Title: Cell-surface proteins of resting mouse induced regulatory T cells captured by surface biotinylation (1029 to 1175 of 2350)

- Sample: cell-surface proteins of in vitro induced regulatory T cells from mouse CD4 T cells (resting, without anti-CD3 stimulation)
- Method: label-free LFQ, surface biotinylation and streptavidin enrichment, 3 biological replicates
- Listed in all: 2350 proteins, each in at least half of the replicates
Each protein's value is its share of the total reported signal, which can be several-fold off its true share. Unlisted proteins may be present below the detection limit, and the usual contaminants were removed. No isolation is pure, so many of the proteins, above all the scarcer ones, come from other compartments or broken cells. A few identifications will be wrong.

- Mrps21, Small ribosomal subunit protein bS21m [P58059]  0.012%, usual location: mitochondrion
- Cc2d1b, Coiled-coil and C2 domain-containing protein 1B [Q8BRN9]  0.012%, usual location: nucleus
- Kif5b, Kinesin-1 heavy chain [Q61768]  0.012%, usual location: cytoplasm and cytoskeleton
- Crlf2, Cytokine receptor-like factor 2 [Q8CII9]  0.012%, usual location: cell membrane and secreted
- Prpf31, U4/U6 small nuclear ribonucleoprotein Prp31 [Q8CCF0]  0.012%, usual location: nucleus and cajal body
- Stk39, STE20/SPS1-related proline-alanine-rich protein kinase [Q9Z1W9]  0.012%, usual location: cytoplasm and nucleus
- Psma1, Proteasome subunit alpha type-1 [Q9R1P4]  0.012%, usual location: cytoplasm and nucleus
- Larp1, La-related protein 1 [Q6ZQ58]  0.012%, usual location: cytoplasm and cytoplasmic granule
- Eif4g1, Eukaryotic translation initiation factor 4 gamma 1 [Q6NZJ6]  0.012%, usual location: cytoplasm and nucleus
- Prpf3, U4/U6 small nuclear ribonucleoprotein Prp3 [Q922U1]  0.012%, usual location: nucleus
- Oat, Ornithine aminotransferase, mitochondrial [P29758]  0.012%, usual location: mitochondrion
- Sart1, U4/U6.U5 tri-snRNP-associated protein 1 [Q9Z315]  0.012%, usual location: nucleus
- Eif3a, Eukaryotic translation initiation factor 3 subunit A [P23116]  0.012%, usual location: cytoplasm and cytoskeleton
- Pycard, Apoptosis-associated speck-like protein containing a CARD [Q9EPB4]  0.012%, usual location: cytoplasm and inflammasome
- Idh3a, Isocitrate dehydrogenase [NAD] subunit alpha, mitochondrial [Q9D6R2]  0.012%, usual location: mitochondrion
- Ngly1, Peptide-N(4)-(N-acetyl-beta-glucosaminyl)asparagine amidase [Q9JI78]  0.012%, usual location: cytoplasm
- Upf1, Regulator of nonsense transcripts 1 [Q9EPU0]  0.012%, usual location: cytoplasm and p-body
- Ccs, Copper chaperone for superoxide dismutase [Q9WU84]  0.012%, usual location: cytoplasm
- Psmb6, Proteasome subunit beta type-6 [Q60692]  0.012%, usual location: cytoplasm and nucleus
- Itpr3, Inositol 1,4,5-trisphosphate-gated calcium channel ITPR3 [P70227]  0.012%, usual location: endoplasmic reticulum and cytoplasmic vesicle
- Acadvl, Very long-chain specific acyl-CoA dehydrogenase, mitochondrial [P50544]  0.012%, usual location: mitochondrion
- Ipo5, Importin-5 [Q8BKC5]  0.012%, usual location: cytoplasm and nucleus
- Pgrmc1, Membrane-associated progesterone receptor component 1 [O55022]  0.012%, usual location: microsome membrane and endoplasmic reticulum
- Srsf6, Serine/arginine-rich splicing factor 6 [Q3TWW8]  0.012%, usual location: nucleus
- Strn, Striatin [O55106]  0.011%, usual location: cytoplasm and membrane
- Rab27a, Ras-related protein Rab-27A [Q9ERI2]  0.011%, usual location: membrane and melanosome
- Acaa1a/Acaa1b, 3-ketoacyl-CoA thiolase A, peroxisomal [Q921H8]  0.011%, usual location: peroxisome
- Ptbp3, Polypyrimidine tract-binding protein 3 [Q8BHD7]  0.011%
- Surf6, Surfeit locus protein 6 [P70279]  0.011%, usual location: nucleus and nucleoplasm
- Prkar2a, cAMP-dependent protein kinase type II-alpha regulatory subunit [P12367]  0.011%, usual location: cytoplasm and cell membrane
- Gart, Trifunctional purine biosynthetic protein adenosine-3 [Q64737]  0.011%
- Smap, Small acidic protein [Q9R0P4]  0.011%
- Otub1, Ubiquitin thioesterase OTUB1 [Q7TQI3]  0.011%, usual location: cytoplasm
- Btla, B- and T-lymphocyte attenuator [Q7TSA3]  0.011%, usual location: cell membrane
- Zmpste24, CAAX prenyl protease 1 homolog [Q80W54]  0.011%, usual location: endoplasmic reticulum and nucleus
- Arhgap4, Rho GTPase activating protein 4 [B1AUX5]  0.011%
- Map2k1, Dual specificity mitogen-activated protein kinase kinase 1 [P31938]  0.011%, usual location: cytoplasm and cytoskeleton
- Cpne3, Copine-3 [Q8BT60]  0.011%, usual location: nucleus and cytoplasm
- Psme2, Proteasome activator complex subunit 2 [P97372]  0.011%
- Prpsap1, Phosphoribosyl pyrophosphate synthase-associated protein 1 [Q9D0M1]  0.011%
- Mgst3, Glutathione S-transferase 3, mitochondrial [Q9CPU4]  0.011%, usual location: mitochondrion
- Adh5, Alcohol dehydrogenase class-3 [P28474]  0.011%, usual location: cytoplasm
- Aspscr1, Tether containing UBX domain for GLUT4 [Q8VBT9]  0.011%, usual location: endomembrane system and endoplasmic reticulum
- Pycr2, Pyrroline-5-carboxylate reductase 2 [Q922Q4]  0.011%, usual location: cytoplasm and mitochondrion
- Parp3, Protein mono-ADP-ribosyltransferase PARP3 [Q3ULW8]  0.011%, usual location: nucleus and chromosome
- Idh3g, Isocitrate dehydrogenase [NAD] subunit gamma 1, mitochondrial [P70404]  0.011%, usual location: mitochondrion
- Fcho1, F-BAR domain only protein 1 [Q8K285]  0.011%, usual location: membrane and clathrin-coated pit
- Tnfsf11, Tumor necrosis factor ligand superfamily member 11 [O35235]  0.011%, usual location: cell membrane and cytoplasm
- Ostf1, Osteoclast-stimulating factor 1 [Q62422]  0.011%, usual location: cytoplasm
- Psd4, PH and SEC7 domain-containing protein 4 [Q8BLR5]  0.011%, usual location: cell membrane and cell projection
- Tex10, Testis-expressed protein 10 [Q3URQ0]  0.011%, usual location: nucleus and nucleolus
- Ndufv1, NADH dehydrogenase [ubiquinone] flavoprotein 1, mitochondrial [Q91YT0]  0.011%, usual location: mitochondrion
- Hcfc1, Host cell factor 1 [Q61191]  0.011%, usual location: nucleus and cytoplasm
- Notch2, Neurogenic locus notch homolog protein 2 [O35516]  0.011%, usual location: cell membrane and nucleus
- Carm1, Histone-arginine methyltransferase CARM1 [Q9WVG6]  0.011%, usual location: nucleus and cytoplasm
- Rell1, RELT-like protein 1 [Q8K2J7]  0.011%, usual location: cell membrane
- Cops2, COP9 signalosome complex subunit 2 [P61202]  0.011%, usual location: cytoplasm and nucleus
- U2surp, U2 snRNP-associated SURP motif-containing protein [Q6NV83]  0.011%, usual location: nucleus
- Pitrm1, Presequence protease, mitochondrial [Q8K411]  0.011%, usual location: mitochondrion
- Ppid, Peptidyl-prolyl cis-trans isomerase D [Q9CR16]  0.011%, usual location: cytoplasm and nucleus
- Slc1a5, Neutral amino acid transporter B(0) [P51912]  0.011%, usual location: cell membrane and melanosome
- Prpsap2, Phosphoribosyl pyrophosphate synthase-associated protein 2 [Q8R574]  0.011%
- Mavs, Mitochondrial antiviral-signaling protein [Q8VCF0]  0.011%, usual location: mitochondrion and peroxisome
- Lnpep, Leucyl-cystinyl aminopeptidase [Q8C129]  0.011%, usual location: cell membrane and endomembrane system
- Dut, Deoxyuridine 5'-triphosphate nucleotidohydrolase [Q9CQ43]  0.011%, usual location: nucleus
- Evl, Ena/VASP-like protein [P70429]  0.011%, usual location: cytoplasm and cytoskeleton
- Sf3b3, Splicing factor 3B subunit 3 [Q921M3]  0.011%, usual location: nucleus
- Fkbp4, Peptidyl-prolyl cis-trans isomerase FKBP4 [P30416]  0.011%, usual location: cytoplasm and cytosol
- Tap1, Antigen peptide transporter 1 [P21958]  0.011%, usual location: endoplasmic reticulum
- Synj2bp, Synaptojanin-2-binding protein [Q9D6K5]  0.011%, usual location: mitochondrion and cytoplasm
- Uso1, General vesicular transport factor p115 [Q9Z1Z0]  0.011%, usual location: cytoplasm and cytosol
- Ncbp1, Nuclear cap-binding protein subunit 1 [Q3UYV9]  0.011%, usual location: nucleus and cytoplasm
- Cpt1a, Carnitine O-palmitoyltransferase 1, liver isoform [P97742]  0.011%, usual location: mitochondrion
- Ptcd3, Small ribosomal subunit protein mS39 [Q14C51]  0.011%, usual location: mitochondrion
- Fubp1, Far upstream element-binding protein 1 [Q91WJ8]  0.011%, usual location: nucleus
- Copb2, Coatomer subunit beta' [O55029]  0.011%, usual location: cytoplasm and cytosol
- Eif3b, Eukaryotic translation initiation factor 3 subunit B [Q8JZQ9]  0.011%, usual location: cytoplasm and stress granule
- Snrpg, Small nuclear ribonucleoprotein G [P62309]  0.011%, usual location: cytoplasm and cytosol
- Ppp6r3, Serine/threonine-protein phosphatase 6 regulatory subunit 3 [Q922D4]  0.011%, usual location: cytoplasm and nucleus
- Nfatc2, Nuclear factor of activated T-cells, cytoplasmic 2 [Q60591]  0.011%, usual location: cytoplasm and nucleus
- Ogdh, 2-oxoglutarate dehydrogenase complex component E1 [Q60597]  0.011%, usual location: mitochondrion and nucleus
- Psmd1, 26S proteasome non-ATPase regulatory subunit 1 [Q3TXS7]  0.011%
- Tbcb, Tubulin-folding cofactor B [Q9D1E6]  0.011%, usual location: cytoplasm and cytoskeleton
- Rab2a/Rab2b, Ras-related protein Rab-2A [P53994]  0.011%, usual location: endoplasmic reticulum and melanosome
- Akr1b1, Aldo-keto reductase family 1 member B1 [P45376]  0.011%, usual location: cytoplasm
- Ppp1r18, Phostensin [Q8BQ30]  0.011%, usual location: cytoplasm and cytoskeleton
- Cytip, Cytohesin-interacting protein [Q91VY6]  0.011%, usual location: cytoplasm and early endosome
- Cd247, T-cell surface glycoprotein CD3 zeta chain [P24161]  0.011%, usual location: cell membrane
- Ktn1, Kinectin [F8VQC7]  0.011%
- Klrd1, Natural killer cells antigen CD94 [O54707]  0.011%, usual location: cell membrane
- Cyfip1, Cytoplasmic FMR1-interacting protein 1 [Q7TMB8]  0.011%, usual location: cytoplasm and perinuclear region
- Mepce, 7SK snRNA methylphosphate capping enzyme [Q8K3A9]  0.011%, usual location: nucleus
- Rcn1, Reticulocalbin-1 [Q05186]  0.011%, usual location: endoplasmic reticulum
- Atp5me, ATP synthase F(0) complex subunit e, mitochondrial [Q06185]  0.011%, usual location: mitochondrion
- Pdha1, Pyruvate dehydrogenase E1 component subunit alpha, somatic form, mitochondrial [P35486]  0.011%, usual location: mitochondrion
- Phf2/Phf8, Lysine-specific demethylase PHF2 [Q9WTU0]  0.011%, usual location: nucleus and nucleolus
- Bzw1, eIF5-mimic protein 2 [Q9CQC6]  0.011%
- Rbbp6, E3 ubiquitin-protein ligase RBBP6 [P97868]  0.011%, usual location: nucleus and nucleolus
- Ttf1, Transcription termination factor 1 [Q62187]  0.01%, usual location: nucleus and nucleolus
- Cpne1, Copine-1 [Q8C166]  0.01%, usual location: nucleus and cytoplasm
- Fmnl3, Formin-like protein 3 [Q6ZPF4]  0.01%, usual location: cytoplasm and cell membrane
- Eif3l, Eukaryotic translation initiation factor 3 subunit L [Q8QZY1]  0.01%, usual location: cytoplasm
- Ate1, Arginyl-tRNA--protein transferase 1 [Q9Z2A5]  0.01%, usual location: nucleus and cytoplasm
- Ptpn6, Tyrosine-protein phosphatase non-receptor type 6 [P29351]  0.01%, usual location: cytoplasm and nucleus
- Riok1, Serine/threonine-protein kinase RIO1 [Q922Q2]  0.01%, usual location: cytoplasm and cytosol
- Vwa5a, von Willebrand factor A domain-containing protein 5A [Q99KC8]  0.01%
- Jup, Junction plakoglobin [Q02257]  0.01%, usual location: cell junction and adherens junction
- Ranbp3, Ran-binding protein 3 [Q9CT10]  0.01%, usual location: cytoplasm and nucleus
- Nup62, Nuclear pore glycoprotein p62 [Q63850]  0.01%, usual location: nucleus and nuclear pore complex
- Plk1, Serine/threonine-protein kinase PLK1 [Q07832]  0.01%, usual location: nucleus and chromosome
- Ccar1, Cell division cycle and apoptosis regulator protein 1 [Q8CH18]  0.01%, usual location: cytoplasm and perinuclear region
- Atox1, Copper transport protein ATOX1 [O08997]  0.01%
- Ndufa4, Cytochrome c oxidase subunit NDUFA4 [Q62425]  0.01%, usual location: mitochondrion
- Nmt1, Glycylpeptide N-tetradecanoyltransferase 1 [O70310]  0.01%, usual location: cytoplasm and cytosol
- Smc1a, Structural maintenance of chromosomes protein 1A [Q9CU62]  0.01%, usual location: nucleus and chromosome
- Napa, Alpha-soluble NSF attachment protein [Q9DB05]  0.01%, usual location: cell membrane
- Sgpl1, Sphingosine-1-phosphate lyase 1 [Q8R0X7]  0.01%, usual location: endoplasmic reticulum
- Kif2a, Kinesin-like protein KIF2A [P28740]  0.01%, usual location: cytoplasm and cytoskeleton
- Arf5, ADP-ribosylation factor 5 [P84084]  0.01%, usual location: Golgi and cytoplasm
- Acin1, Apoptotic chromatin condensation inducer in the nucleus [Q9JIX8]  0.01%, usual location: nucleus and nucleoplasm
- Myo1f, Unconventional myosin-If [P70248]  0.01%
- Mycbp2, E3 ubiquitin-protein ligase MYCBP2 [Q7TPH6]  0.01%, usual location: nucleus and cell projection
- Sart3, Spliceosome associated factor 3, U4/U6 recycling protein [Q9JLI8]  0.01%, usual location: nucleus and nucleoplasm
- Sec31a, Protein transport protein Sec31A [Q3UPL0]  0.01%, usual location: cytoplasm and cytoplasmic vesicle
- Sdf2l1, Stromal cell-derived factor 2-like protein 1 [Q9ESP1]  0.01%, usual location: endoplasmic reticulum
- Myo18a, Unconventional myosin-XVIIIa [Q9JMH9]  0.01%, usual location: Golgi and cytoplasm
- Lig1, DNA ligase 1 [P37913]  0.01%, usual location: nucleus
- Sf3a3, Splicing factor 3A subunit 3 [Q9D554]  0.01%, usual location: nucleus
- Plscr1, Phospholipid scramblase 1 [Q9JJ00]  0.01%, seen in 2 of 3, usual location: cell membrane and nucleus
- Dbt, Lipoamide acyltransferase component of branched-chain alpha-keto acid dehydrogenase complex, mitochondrial [P53395]  0.01%, usual location: mitochondrion
- H2-T23, H-2 class I histocompatibility antigen, D-37 alpha chain [P06339]  0.01%, usual location: membrane
- Rps19, Small ribosomal subunit protein eS19 [Q9CZX8]  0.01%, usual location: cytoplasm and nucleus
- Crmp1, Dihydropyrimidinase-related protein 1 [P97427]  0.01%, usual location: cytoplasm and cytoskeleton
- Las1l, Ribosomal biogenesis protein LAS1L [A2BE28]  0.01%, usual location: nucleus and nucleolus
- Rhbdf2, Inactive rhomboid protein 2 [Q80WQ6]  0.01%, usual location: endoplasmic reticulum
- Rexo2, Oligoribonuclease, mitochondrial [Q9D8S4]  0.01%, usual location: mitochondrion and cytoplasm
- Puf60, Poly(U)-binding-splicing factor PUF60 [Q3UEB3]  0.01%, usual location: nucleus
- Gimap1, GTPase IMAP family member 1 [P70224]  0.01%, usual location: endoplasmic reticulum and Golgi
- Prpf6, Pre-mRNA-processing factor 6 [Q91YR7]  0.01%, usual location: nucleus and nucleoplasm
- Ssb, Lupus La protein homolog [P32067]  0.0099%, usual location: nucleus
- Eif5b, Eukaryotic translation initiation factor 5B [Q05D44]  0.0099%, usual location: cytoplasm
- Dhx37, DEAH (Asp-Glu-Ala-His) box polypeptide 37 [Q6NZL1]  0.0099%
- Zbtb11, Zinc finger and BTB domain-containing protein 11 [G5E8B9]  0.0099%, usual location: nucleus and nucleolus
- Was, Actin nucleation-promoting factor WAS [P70315]  0.0099%, usual location: cytoplasm and cytoskeleton
- Ubtf, Nucleolar transcription factor 1 [P25976]  0.0099%, usual location: nucleus and nucleolus
- Pik3r1, Phosphatidylinositol 3-kinase regulatory subunit alpha [P26450]  0.0099%
- Pum3, Pumilio homolog 3 [Q8BKS9]  0.0098%, usual location: nucleus and nucleolus